**NADH dehydrogenase (NP_001138314.1) in Sus scrofa**

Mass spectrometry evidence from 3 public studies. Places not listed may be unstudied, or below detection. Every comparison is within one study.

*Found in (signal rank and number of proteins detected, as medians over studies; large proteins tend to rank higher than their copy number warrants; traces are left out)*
* heart [rank 330 of 1300 (2 studies, 290 to 380)]
* skeletal muscle (thigh) [rank 740 of 1700 (1 study)]
* skeletal muscle (upper arm) [rank 760 of 1600 (1 study)]
* skeletal muscle [rank 920 of 1800 (2 studies, 740 to 1100)]
* muscle satellite cells [rank 1700 of 2700 (1 study)]